## Fructose bisphosphate

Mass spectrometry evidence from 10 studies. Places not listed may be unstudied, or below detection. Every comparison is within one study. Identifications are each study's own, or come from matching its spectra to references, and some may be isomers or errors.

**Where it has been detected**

• liver (Mus musculus) | 2 studies
• CAR T cells (Homo sapiens) | 1 study
• HK-2 cells (Homo sapiens) | 1 study
• 786-O cells (Homo sapiens) | 1 study
• 786-M1A cells (Homo sapiens) | 1 study
• 786-M2A cells (Homo sapiens) | 1 study
• multiple myeloma cells (Homo sapiens) | 1 study
• HEK293 cells (Homo sapiens) | 1 study
• heart (Mus musculus) | 1 study
• CD4+ T cells (Mus musculus) | 1 study
• kidney epithelial cells (Mus musculus) | 1 study
• small intestine (Mus musculus) | 1 study
• brain (Mus musculus) | 1 study

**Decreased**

• young (5-6 months) vs old (26 months), both untreated — hearts of 5-6-month-old C57BL/6 mice vs hearts of 26-month-old C57BL/6 mice — 2.5-fold (n=10)